Pseudomonas putida aroB 3-dehydroquinate synthase [Q88CV2]

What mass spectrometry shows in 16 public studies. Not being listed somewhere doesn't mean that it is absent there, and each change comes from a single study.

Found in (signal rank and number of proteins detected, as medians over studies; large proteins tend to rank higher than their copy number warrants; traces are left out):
  cultured cells — rank 540 of 2000 (15 studies, middle half 460 to 710)

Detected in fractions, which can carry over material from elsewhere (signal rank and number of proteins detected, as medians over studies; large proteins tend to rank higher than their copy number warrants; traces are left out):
  cultured cells, membranes — rank 580 of 2400 (1 study)

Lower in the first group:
  Pseudomonas putida KT2440 CRISPRi strains engineered for isoprenol production; CRISPRi PP_0812+PP_0813+PP_1317 vs control strain: 1.5x (n=3)
  Pseudomonas putida KT2440 CRISPRi strains engineered for isoprenol production; CRISPRi PP_0812+PP_0813+PP_4189 vs control strain: 1.6x (n=3)